# Saccharomyces cerevisiae RPP1, Ribonuclease P/MRP protein subunit RPP1

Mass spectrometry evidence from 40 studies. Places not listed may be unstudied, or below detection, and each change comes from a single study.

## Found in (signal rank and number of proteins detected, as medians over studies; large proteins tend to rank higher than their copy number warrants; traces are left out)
cultured cells — #1900 of 3800 (38 studies, middle half 1600 to 2200)

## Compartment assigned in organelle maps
nucleus — yeast cells

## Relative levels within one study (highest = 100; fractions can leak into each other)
fractions of cultured cells: 78,000 g pellet 100, 24,000 g pellet 47, cytosol 45, 12,000 g pellet 31, down to 3,000 g pellet 25

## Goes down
wild-type Saccharomyces cerevisiae cells grown in SCD medium | tunicamycin (4 h) vs untreated | 2× (n=4)
wild-type Saccharomyces cerevisiae cells grown in SCD medium | tunicamycin (4 h) vs untreated, in rpn4 deletion cells | 2× (n=4)
Saccharomyces cerevisiae chemostat cultures at dilution rate 0.2 per hour | nitrogen limitation (C/N 50) vs carbon limitation | 1.5× (n=2)
Saccharomyces cerevisiae anchor-away strain cells | Hsf1 depletion with Msn2/Msn4 deletion vs control strain, at 42 °C for 30 min | 1.7× (n=3)
whole-cell homogenate of Saccharomyces cerevisiae (strain SSY122) cells grown in SCD medium | 2 ug/ml tunicamycin (3 h) vs untreated | 1.8× (n=3)

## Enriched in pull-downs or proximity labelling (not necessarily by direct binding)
anti-FLAG pull-downs from Saccharomyces cerevisiae cells | FLAG-tagged Jlp2 pull-down vs HA-tagged Jlp2 control | 28× (n=4)